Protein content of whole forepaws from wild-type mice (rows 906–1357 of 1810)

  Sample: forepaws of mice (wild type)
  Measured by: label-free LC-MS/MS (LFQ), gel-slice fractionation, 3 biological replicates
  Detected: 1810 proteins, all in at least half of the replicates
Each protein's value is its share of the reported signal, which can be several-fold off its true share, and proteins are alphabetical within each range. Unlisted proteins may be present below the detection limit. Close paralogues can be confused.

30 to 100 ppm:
Ap2a2 (AP-2 complex subunit alpha-2); Apobec2 (C->U-editing enzyme APOBEC-2); Apoc3 (Apolipoprotein C-III); Atp6v1a (V-type proton ATPase catalytic subunit A); Bpifb9a (Vomeromodulin); Cand1 (Cullin-associated NEDD8-dissociated protein 1); Cct3 (T-complex protein 1 subunit gamma); Clec3a (C-type lectin domain family 3 member A); Coro1c (Coronin-1C); Crabp2 (Cellular retinoic acid-binding protein 2); Decr1 (2,4-dienoyl-CoA reductase [(3E)-enoyl-CoA-producing], mitochondrial); Eif6 (Eukaryotic translation initiation factor 6); Elavl1 (ELAV-like protein 1); Fkbp2 (Peptidyl-prolyl cis-trans isomerase FKBP2); Ganab (Neutral alpha-glucosidase AB); Hmga1 (High mobility group protein HMG-I/HMG-Y); Hspa4 (Heat shock 70 kDa protein 4); Lsm8 (U6 snRNA-associated Sm-like protein LSm8); Nap1l1 (Nucleosome assembly protein 1-like 1); Nono (Non-POU domain-containing octamer-binding protein); Pitpna (Phosphatidylinositol transfer protein alpha isoform).
Ppl (Periplakin); Psmc4 (26S proteasome regulatory subunit 6B); Psmd13 (26S proteasome non-ATPase regulatory subunit 13); Rab18 (Ras-related protein Rab-18); Rras (Ras-related protein R-Ras); Serpinf2 (Alpha-2-antiplasmin); Tardbp (TAR DNA-binding protein 43); Tgm2 (Protein-glutamine gamma-glutamyltransferase 2); Ugdh (UDP-glucose 6-dehydrogenase).

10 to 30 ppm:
Aamdc (Mth938 domain-containing protein); Abhd14b (Putative protein-lysine deacylase ABHD14B); Abi3bp (ABI family member 3 binding protein); Acaa1a (3-ketoacyl-CoA thiolase A, peroxisomal); Acad9 (Complex I assembly factor ACAD9, mitochondrial); Acadvl (Very long-chain specific acyl-CoA dehydrogenase, mitochondrial); Acly (ATP-citrate synthase); Aco1 (Cytoplasmic aconitate hydratase); Acot13 (Acyl-coenzyme A thioesterase 13); Acyp1 (Acylphosphatase-1); Add1 (Alpha-adducin); Adh1 (Alcohol dehydrogenase 1); Adh5 (Alcohol dehydrogenase class-3); Adk (Adenosine kinase); Afm (Afamin); Ahsa1 (Activator of 90 kDa heat shock protein ATPase homolog 1); Ak2 (Adenylate kinase 2, mitochondrial); Akr1b10 (aldose reductase); Anxa11 (Annexin A11); Aoc3 (Amine oxidase [copper-containing] 3); Ap2m1 (AP-2 complex subunit mu); Ap2s1 (AP-2 complex subunit sigma); Apcs (Serum amyloid P-component); Apip (Methylthioribulose-1-phosphate dehydratase); Apoh (Beta-2-glycoprotein 1); Apoo (MICOS complex subunit Mic26); Aqp1 (Aquaporin-1); Arf6 (ADP-ribosylation factor 6); Arhgap1 (Rho GTPase-activating protein 1); Arpc5l (Actin-related protein 2/3 complex subunit 5-like protein).
Atic (Bifunctional purine biosynthesis protein ATIC); Atp1b1 (Sodium/potassium-transporting ATPase subunit beta-1); Atp6v1d (V-type proton ATPase subunit D); Atp6v1e1 (V-type proton ATPase subunit E 1); Atp6v1f (V-type proton ATPase subunit F); Bag3 (BAG family molecular chaperone regulator 3); Bin1 (Myc box-dependent-interacting protein 1); Blvra (Biliverdin reductase A); Bola1 (BolA-like protein 1); Bzw1 (eIF5-mimic protein 2); C1qbp (Complement component 1 Q subcomponent-binding protein, mitochondrial); Cab39 (Calcium-binding protein 39); Cacybp (Calcyclin-binding protein); Cald1 (Caldesmon 1); Capn1 (Calpain-1 catalytic subunit); Capn2 (Calpain-2 catalytic subunit); Carhsp1 (Calcium-regulated heat stable protein 1); Cat (Catalase); Cavin2 (Caveolae-associated protein 2); Cct4 (T-complex protein 1 subunit delta); Cct5 (T-complex protein 1 subunit epsilon); Cd109 (CD109 antigen); Cd34 (Hematopoietic progenitor cell antigen CD34); Cdv3 (Protein CDV3); Cenpv (Centromere protein V); Cilp (Cartilage intermediate layer protein 1); Clec3b (Tetranectin); Cmbl (Carboxymethylenebutenolidase homolog); Cndp2 (Cytosolic non-specific dipeptidase); Cnp (2',3'-cyclic-nucleotide 3'-phosphodiesterase).
Cnpy4 (Protein canopy homolog 4); Col15a1 (Collagen alpha-1(XV) chain); Col17a1 (Collagen alpha-1(XVII) chain); Col7a1 (Collagen alpha-1(VII) chain); Comt (Catechol O-methyltransferase); Copa (Coatomer subunit alpha); Copb1 (Coatomer subunit beta); Copg1 (Coatomer subunit gamma-1); Copz1 (Coatomer subunit zeta-1); Coq9 (Ubiquinone biosynthesis protein COQ9, mitochondrial); Coro1a (Coronin-1A); Cpa4 (Carboxypeptidase A4); Cstdc5 (Cystatin domain containing 5); Ctnna1 (Catenin alpha-1); Ctsz (Cathepsin Z); Dab2 (Disabled homolog 2); Dad1 (Dolichyl-diphosphooligosaccharide--protein glycosyltransferase subunit DAD1); Dbnl (Drebrin-like protein); Dctn1 (Dynactin subunit 1); Dctn2 (Dynactin subunit 2); Dctn3 (Dynactin subunit 3); Ddost (Dolichyl-diphosphooligosaccharide--protein glycosyltransferase 48 kDa subunit); Dek (Protein DEK); Dhx9 (ATP-dependent RNA helicase A); Dlat (Dihydrolipoyllysine-residue acetyltransferase component of pyruvate dehydrogenase complex, mitochondrial); Dnajc8 (DnaJ homolog subfamily C member 8); Dnm2 (Dynamin-2); Dpep1 (Dipeptidase 1); Dusp3 (Dual specificity protein phosphatase 3); Ech1 (Delta(3,5)-Delta(2,4)-dienoyl-CoA isomerase, mitochondrial).
Eea1 (Early endosome antigen 1); Eef1a2 (Elongation factor 1-alpha 2); Ehd4 (EH domain-containing protein 4); Eif2s1 (Eukaryotic translation initiation factor 2 subunit 1); Eif2s3x/Eif2s3y (Eukaryotic translation initiation factor 2 subunit 3, X-linked); Eif3b (Eukaryotic translation initiation factor 3 subunit B); Eif3f (Eukaryotic translation initiation factor 3 subunit F); Eif3g (Eukaryotic translation initiation factor 3 subunit G); Eif4a3 (Eukaryotic initiation factor 4A-III); Eny2 (Transcription and mRNA export factor ENY2); Epb41l2 (Band 4.1-like protein 2); Epx (Eosinophil peroxidase); Erp29 (Endoplasmic reticulum resident protein 29); Esyt1 (Extended synaptotagmin-1); Ewsr1 (RNA-binding protein EWS); F2 (Prothrombin); Fam162a (Protein FAM162A); Fbl (rRNA 2'-O-methyltransferase fibrillarin); Fbln5 (Fibulin-5); Fdps (Farnesyl pyrophosphate synthase); Fetub (Fetuin-B); Filip1l (Filamin A-interacting protein 1-like); Flnc (Filamin-C); G3bp1 (Ras GTPase-activating protein-binding protein 1); Gar1 (H/ACA ribonucleoprotein complex subunit 1); Glrx5 (Glutaredoxin-related protein 5, mitochondrial); Glul (Glutamine synthetase); Gm20441 (glutathione transferase); Gm2a (Ganglioside GM2 activator); Gm5965.
Gnb1 (Guanine nucleotide-binding protein G(I)/G(S)/G(T) subunit beta-1); Gng2 (Guanine nucleotide-binding protein G(I)/G(S)/G(O) subunit gamma-2); Gpx4 (Phospholipid hydroperoxide glutathione peroxidase GPX4); Gpx7 (Glutathione peroxidase 7); Grpel1 (GrpE protein homolog 1, mitochondrial); Gsta3 (Glutathione S-transferase A3); Gsta4 (Glutathione S-transferase A4); Gstt1 (Glutathione S-transferase theta-1); H2-Q10 (H-2 class I histocompatibility antigen, Q10 alpha chain); Hagh (Hydroxyacylglutathione hydrolase, mitochondrial); Hapln1 (Hyaluronan and proteoglycan link protein 1); Hdgfl3/Hdgfl2 (Hepatoma-derived growth factor-related protein 3); Hdlbp (Vigilin); Hebp1 (Heme-binding protein 1); Hmgb3 (High mobility group protein B3); Hnrnpdl (Heterogeneous nuclear ribonucleoprotein D-like); Hnrnpl (Heterogeneous nuclear ribonucleoprotein L); Hpcal1/Hpca (Hippocalcin-like protein 1); Hrg (Histidine-rich glycoprotein); Hsd17b4 (Peroxisomal multifunctional enzyme type 2); Huwe1 (E3 ubiquitin-protein ligase HUWE1); Hyou1 (Hypoxia up-regulated protein 1); Idh3g (Isocitrate dehydrogenase [NAD] subunit gamma 1, mitochondrial); Ighg1 (Ig gamma-1 chain C region, membrane-bound form); Ighm (Immunoglobulin heavy constant mu); Igkv12-41 (Immunoglobulin kappa chain variable 12-41); Igkv8-27 (Immunoglobulin kappa chain variable 8-27); Immt (MICOS complex subunit Mic60); Ipo5 (Importin-5); Isoc1 (Isochorismatase domain-containing protein 1).
Itgb1 (Integrin beta-1); Itih4 (Inter alpha-trypsin inhibitor, heavy chain 4); Itpa (Inosine triphosphate pyrophosphatase); Kctd12 (BTB/POZ domain-containing protein KCTD12); Klhl41 (Kelch-like protein 41); Klk10 (Kallikrein j); Klk7 (Kallikrein-7); Krt32 (Keratin, type I cuticular Ha2); Krt42 (Keratin, type I cytoskeletal 42); Krt73 (Keratin, type II cytoskeletal 73); Krt8 (Keratin, type II cytoskeletal 8); Krt82 (Keratin, type II cuticular Hb2); Krtap13-22 (Keratin-associated protein); Krtap26-1 (Keratin-associated protein 26-1); Lamb2 (Laminin subunit beta-2); Lamp2 (Lysosome-associated membrane glycoprotein 2); Lamtor5 (Ragulator complex protein LAMTOR5); Lcn11 (Lipocalin 11); Lgmn (Legumain); Lin7c (Protein lin-7 homolog C); Loricrin (Loricrin); Lrp1 (Prolow-density lipoprotein receptor-related protein 1); Lrpap1 (Alpha-2-macroglobulin receptor-associated protein); Lsm3 (U6 snRNA-associated Sm-like protein LSm3); Lta4h (Leukotriene A-4 hydrolase); Lxn (Latexin); Ly6c1/Ly6c2 (Lymphocyte antigen 6C1); Lyg2 (Lysozyme g-like protein 2); Lypla1 (Acyl-protein thioesterase 1); Lypla2 (Acyl-protein thioesterase 2).
Lyz2 (Lysozyme C-2); Marcks (Myristoylated alanine-rich C-kinase substrate); Matr3 (Matrin-3); Memo1 (Protein MEMO1); Mgst1 (Microsomal glutathione S-transferase 1); Mrc1 (Macrophage mannose receptor 1); Mrpl12 (Large ribosomal subunit protein bL12m); Mt2 (Metallothionein-2); Mtap (S-methyl-5'-thioadenosine phosphorylase); Mtch2 (Mitochondrial carrier homolog 2); Mvp (Major vault protein); Mydgf (Myeloid-derived growth factor); Mylk (Myosin light chain kinase, smooth muscle); Myoz2 (Myozenin-2); Napa (Alpha-soluble NSF attachment protein); Naxe (NAD(P)H-hydrate epimerase); Ndrg1 (Protein NDRG1); Ndufa5 (NADH dehydrogenase [ubiquinone] 1 alpha subcomplex subunit 5); Ndufa9 (NADH dehydrogenase [ubiquinone] 1 alpha subcomplex subunit 9, mitochondrial); Ndufb10 (NADH dehydrogenase [ubiquinone] 1 beta subcomplex subunit 10); Ndufb7 (NADH dehydrogenase [ubiquinone] 1 beta subcomplex subunit 7); Ndufb9 (NADH dehydrogenase [ubiquinone] 1 beta subcomplex subunit 9); Ndufc2 (NADH dehydrogenase [ubiquinone] 1 subunit C2); Ndufs1 (NADH-ubiquinone oxidoreductase 75 kDa subunit, mitochondrial); Ndufs2 (NADH dehydrogenase [ubiquinone] iron-sulfur protein 2, mitochondrial); Ndufv1 (NADH dehydrogenase [ubiquinone] flavoprotein 1, mitochondrial); Neb (Nebulin); Nenf (Neudesin); Niban2 (Protein Niban 2); Nit2 (Omega-amidase NIT2).
Nme1 (Nucleoside diphosphate kinase A); Nme3 (Nucleoside diphosphate kinase 3); Npepps (Puromycin-sensitive aminopeptidase); Npl (N-acetylneuraminate lyase); Npm3 (Nucleoplasmin-3); Nras (GTPase NRas); Nsfl1c (NSFL1 cofactor p47); Nt5c (5'(3')-deoxyribonucleotidase, cytosolic type); Nudt21 (Cleavage and polyadenylation specificity factor subunit 5); Oat (Ornithine aminotransferase, mitochondrial); Ogdh (2-oxoglutarate dehydrogenase complex component E1); Ola1 (Obg-like ATPase 1); Orm1 (Alpha-1-acid glycoprotein 1); P01645 (Ig kappa chain V-V region HP 93G7); Pafah1b1 (Platelet-activating factor acetylhydrolase IB subunit beta); Pafah1b2 (Platelet-activating factor acetylhydrolase IB subunit alpha2); Parva (Alpha-parvin); Pcbp2/Pcbp3 (Poly(rC)-binding protein 2); Pcmt1 (Protein-L-isoaspartate(D-aspartate) O-methyltransferase); Pcna (Proliferating cell nuclear antigen); Pdcd10 (Programmed cell death protein 10); Pdia4 (Protein disulfide-isomerase A4); Pdlim3 (PDZ and LIM domain protein 3); Pdxk (Pyridoxal kinase); Pepd (Xaa-Pro dipeptidase); Pfdn1 (Prefoldin subunit 1); Pfkp (ATP-dependent 6-phosphofructokinase, platelet type); Pgrmc2 (Membrane-associated progesterone receptor component 2); Phgdh (D-3-phosphoglycerate dehydrogenase); Phpt1 (14 kDa phosphohistidine phosphatase).
Picalm (Phosphatidylinositol-binding clathrin assembly protein); Pin1 (Peptidyl-prolyl cis-trans isomerase NIMA-interacting 1); Pin4 (Peptidyl-prolyl cis-trans isomerase NIMA-interacting 4); Plbd1 (Phospholipase B-like 1); Plin3 (Perilipin-3); Plpbp (Pyridoxal phosphate homeostasis protein); Pmm2 (Phosphomannomutase 2); Ppic (Peptidyl-prolyl cis-trans isomerase C); Ppp1cb (Serine/threonine-protein phosphatase PP1-beta catalytic subunit); Ppp1r12b (Protein phosphatase 1 regulatory subunit 12B); Ppp2ca/Ppp2cb (Serine/threonine-protein phosphatase 2A catalytic subunit alpha isoform); Prkcsh (Glucosidase 2 subunit beta); Prxl2b (Prostamide/prostaglandin F synthase); Psmc1 (26S proteasome regulatory subunit 4); Psmc2 (26S proteasome regulatory subunit 7); Psmc5 (26S proteasome regulatory subunit 8); Psmc6 (26S proteasome regulatory subunit 10B); Psmd2 (26S proteasome non-ATPase regulatory subunit 2); Psmd4 (26S proteasome non-ATPase regulatory subunit 4); Psmd7 (26S proteasome non-ATPase regulatory subunit 7); Psmd9 (26S proteasome non-ATPase regulatory subunit 9); Ptp4a2/Ptp4a1 (Protein tyrosine phosphatase type IVA 2); Ptpa (Serine/threonine-protein phosphatase 2A activator); Pura (Transcriptional activator protein Pur-alpha); Purb (Transcriptional regulator protein Pur-beta); Qars1 (Glutamine--tRNA ligase); Qdpr (Dihydropteridine reductase); Rab1b (Ras-related protein Rab-1B); Rab5a (Ras-related protein Rab-5A); Rab8a (Ras-related protein Rab-8A).
Rala (Ras-related protein Ral-A); Raly (RNA-binding protein Raly); Rbbp4 (Histone-binding protein RBBP4); Rdh11 (Retinol dehydrogenase 11); Rhog (Rho-related GTP-binding protein RhoG); Rpn1 (Dolichyl-diphosphooligosaccharide--protein glycosyltransferase subunit 1); Rtn2 (Reticulon-2); RTRAF (RNA transcription, translation and transport factor protein); Samhd1 (Deoxynucleoside triphosphate triphosphohydrolase SAMHD1); Sar1b (Small COPII coat GTPase SAR1B); Sars1 (Serine--tRNA ligase, cytoplasmic); Scgb2b26 (ABPBG26); Scgb2b27 (ABPBG27); Scpep1 (Retinoid-inducible serine carboxypeptidase); Sdr9c7 (Short-chain dehydrogenase/reductase family 9C member 7); Sec11a (Signal peptidase complex catalytic subunit SEC11A); Sec22b (Vesicle-trafficking protein SEC22b); Sec31a (Protein transport protein Sec31A); Septin11 (Septin-11); Serpind1 (Heparin cofactor 2); Sf3b5 (Splicing factor 3B subunit 5); Shmt2 (Serine hydroxymethyltransferase, mitochondrial); Sirt2 (NAD-dependent protein deacetylase sirtuin-2); Slc25a11 (Mitochondrial 2-oxoglutarate/malate carrier protein); Slc25a12 (Electrogenic aspartate/glutamate antiporter SLC25A12, mitochondrial); Slc4a1 (Band 3 anion transport protein); Snap23 (Synaptosomal-associated protein 23); Snd1 (Staphylococcal nuclease domain-containing protein 1); Snrpa (U1 small nuclear ribonucleoprotein A); Snrpa1 (U2 small nuclear ribonucleoprotein A').
Snrpg (Small nuclear ribonucleoprotein G); Snx2 (Sorting nexin-2); Sparc (SPARC); Spp1 (Osteopontin); Sprr1a (Cornifin-A); Sprr1b (Cornifin-B); Sptbn2 (Spectrin beta chain); Ssb (Lupus La protein homolog); Ssbp1 (Single-stranded DNA-binding protein, mitochondrial); Ssr4 (Translocon-associated protein subunit delta); Strap (Serine-threonine kinase receptor-associated protein); Stx12 (Syntaxin-12); Sucla2 (Succinate--CoA ligase [ADP-forming] subunit beta, mitochondrial); Supt5h (Transcription elongation factor SPT5); Synpo2 (Synaptopodin-2); Tax1bp3 (Tax1-binding protein 3); Tbca (Tubulin-specific chaperone A); Tcap (Telethonin); Tcp1 (T-complex protein 1 subunit alpha); Thop1 (Thimet oligopeptidase); Timm10 (Mitochondrial import inner membrane translocase subunit Tim10); Tmed2 (Transmembrane emp24 domain-containing protein 2); Tmed7 (Transmembrane emp24 domain-containing protein 7); Tmem43 (Transmembrane protein 43); Tmod3 (Tropomodulin-3); Tmpo (Lamina-associated polypeptide 2, isoforms alpha/zeta); Tnc (Tenascin); Tpp1 (Tripeptidyl-peptidase 1); Tpsb2 (Tryptase beta-2); Tra2b (Transformer-2 protein homolog beta).
Trappc3 (Trafficking protein particle complex subunit 3); Trex2 (Three prime repair exonuclease 2); Tubb3 (Tubulin beta-3 chain); Twf1 (Twinfilin-1); Txnl1 (Thioredoxin-like protein 1); Ube2d3 (Ubiquitin-conjugating enzyme E2 D3); Ube2k (Ubiquitin-conjugating enzyme E2 K); Ube2m (NEDD8-conjugating enzyme Ubc12); Uchl3/Uchl4 (Ubiquitin carboxyl-terminal hydrolase isozyme L3); Ufc1 (Ubiquitin-fold modifier-conjugating enzyme 1); Ugp2 (UTP--glucose-1-phosphate uridylyltransferase); Usp5 (Ubiquitin carboxyl-terminal hydrolase 5); Vapb (Vesicle-associated membrane protein-associated protein B); Vcan (Versican core protein); Xdh (Xanthine dehydrogenase/oxidase); Ybx1 (Y-box-binding protein 1); Ykt6 (Synaptobrevin homolog YKT6).

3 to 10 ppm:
Adsl (Adenylosuccinate lyase); Alad (Delta-aminolevulinic acid dehydratase); Arcn1 (Coatomer subunit delta); Arpp19/Ensa (cAMP-regulated phosphoprotein 19); Cav2 (Caveolin-2); Cct7 (T-complex protein 1 subunit eta); Cd36 (Platelet glycoprotein 4); Cdk5 (Cyclin-dependent kinase 5); Cnn2 (Calponin-2); Col14a1 (Collagen alpha-1(XIV) chain); Copb2 (Coatomer subunit beta'); Cops7a (COP9 signalosome complex subunit 7a); Cops8 (COP9 signalosome complex subunit 8); Coro1b (Coronin-1B); Crk (Adapter molecule crk); Csnk1a1 (Casein kinase I isoform alpha); Dars1 (Aspartate--tRNA ligase, cytoplasmic); Ddx21 (Nucleolar RNA helicase 2); Dhx15 (ATP-dependent RNA helicase DHX15); Dpp3 (Dipeptidyl peptidase 3); Ehd1 (EH domain-containing protein 1); Eif3d (Eukaryotic translation initiation factor 3 subunit D); Eif3i (Eukaryotic translation initiation factor 3 subunit I); Eif3j1/Eif3j2 (Eukaryotic translation initiation factor 3 subunit J-A); Eif3k (Eukaryotic translation initiation factor 3 subunit K); Fam136a (Protein FAM136A); Gars1 (Glycine--tRNA ligase); Glrx3 (Glutaredoxin-3); Gnaq (Guanine nucleotide-binding protein G(q) subunit alpha); Grb2 (Growth factor receptor-bound protein 2).
Gstz1 (Maleylacetoacetate isomerase); Hexb (Beta-hexosaminidase subunit beta); Hibadh (3-hydroxyisobutyrate dehydrogenase, mitochondrial); Hspb8 (Heat shock protein beta-8); Ibsp (Integrin-binding sialoprotein); Ilf2 (Interleukin enhancer-binding factor 2); Itga5 (Integrin alpha-5); Kif5b (Kinesin-1 heavy chain); Krtap4-1 (Keratin associated protein 4-1); Lrrc15 (Leucine-rich repeat-containing protein 15); Lsm4 (U6 snRNA-associated Sm-like protein LSm4); Lzic (Protein LZIC); Macrod1 (ADP-ribose glycohydrolase MACROD1); Mcrip1 (Mapk-regulated corepressor-interacting protein 1); Me1 (NADP-dependent malic enzyme); Mpst (3-mercaptopyruvate sulfurtransferase); Mycbp (c-Myc-binding protein); Myot (Myotilin); Naa50 (N-alpha-acetyltransferase 50); Ndufb5 (NADH dehydrogenase [ubiquinone] 1 beta subcomplex subunit 5, mitochondrial); Nid2 (Nidogen-2); Nucb2 (Nucleobindin-2); Oxct1 (Succinyl-CoA:3-ketoacid coenzyme A transferase 1, mitochondrial); Pfdn4 (Prefoldin subunit 4); Ppfia3 (Liprin-alpha-3); Psat1 (Phosphoserine aminotransferase); Psmd3 (26S proteasome non-ATPase regulatory subunit 3); Psmd6 (26S proteasome non-ATPase regulatory subunit 6); Pygb (Glycogen phosphorylase, brain form); Rab8b/Rab13 (Ras-related protein Rab-8B).
Rad23b (UV excision repair protein RAD23 homolog B); Rbp4 (Retinol-binding protein 4); Serpina3n (Serine protease inhibitor A3N); Serpinb2 (Plasminogen activator inhibitor 2, macrophage); Serpinb3b (Serpin B10); Snx5 (Sorting nexin-5); Spink5 (Serine peptidase inhibitor, Kazal type 5); Stat3 (Signal transducer and activator of transcription 3); Tcea1 (Transcription elongation factor A protein 1); Tollip (Toll-interacting protein); Tomm22 (Mitochondrial import receptor subunit TOM22 homolog); Trim28 (Transcription intermediary factor 1-beta); U2af1/U2af1l4 (Splicing factor U2AF 35 kDa subunit); Vapa (Vesicle-associated membrane protein-associated protein A); Vps25 (Vacuolar protein-sorting-associated protein 25).